Ladderlectin (eslec), Danio rerio

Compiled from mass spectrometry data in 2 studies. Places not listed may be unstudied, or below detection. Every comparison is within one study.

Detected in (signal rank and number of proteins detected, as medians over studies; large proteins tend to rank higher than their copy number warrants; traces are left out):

  gastrointestinal tract: #290 of 1700 (1 study)
  liver: #370 of 700 (1 study)
  testis: #770 of 1100 (1 study)